# Nitrososphaera viennensis NVIE_028580 – ABC efflux transporter, ATP-binding protein

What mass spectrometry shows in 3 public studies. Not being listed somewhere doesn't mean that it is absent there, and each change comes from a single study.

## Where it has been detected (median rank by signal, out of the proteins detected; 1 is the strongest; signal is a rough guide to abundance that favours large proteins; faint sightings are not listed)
• cultured cells; rank 180 of 1100 (2 studies)

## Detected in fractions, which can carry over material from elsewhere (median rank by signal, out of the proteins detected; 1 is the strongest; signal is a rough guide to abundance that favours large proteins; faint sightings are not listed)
• cultured cells, membranes; rank 30 of 530 (1 study)

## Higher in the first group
• 0.25 mM vs 2 mM inorganic carbon, with catalase — Nitrososphaera viennensis strain EN76 cultures — 1.5x (n=5)

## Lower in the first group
• 0 mM vs 0.25 mM inorganic carbon, with pyruvate — Nitrososphaera viennensis strain EN76 cultures — 2x (n=5)